**Malic enzyme (ME2) in Chlorocebus sabaeus**

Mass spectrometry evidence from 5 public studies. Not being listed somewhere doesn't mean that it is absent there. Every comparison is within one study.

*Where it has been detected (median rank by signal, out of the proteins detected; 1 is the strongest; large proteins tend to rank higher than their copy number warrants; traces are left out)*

- Vero E6 cells (Chlorocebus sabaeus with Severe acute respiratory syndrome coronavirus 2) | rank 540 of 4300 (4 studies, 88 to 670)
- Vero E6 cells | rank 1100 of 5100 (2 studies, 840 to 1400)
- COS-7 cells | rank 1800 of 7900 (1 study)